# A0A1D6S1J5 (Uncharacterized protein), Triticum aestivum

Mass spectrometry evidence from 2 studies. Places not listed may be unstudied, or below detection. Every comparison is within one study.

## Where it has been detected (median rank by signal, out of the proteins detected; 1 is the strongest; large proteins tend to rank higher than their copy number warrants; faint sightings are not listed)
- endosperm transfer cells  rank 140 of 900 (1 study)
- starchy endosperm  rank 160 of 830 (1 study)
- sub-aleurone  rank 200 of 710 (1 study)
- aleurone  rank 270 of 810 (1 study)

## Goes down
- leaf apoplastic fluid of bread wheat (Triticum aestivum) seedlings | leaf rust (P. triticina race-1, 5 d) vs mock, in susceptible Thatcher | 2.8-fold (n=3)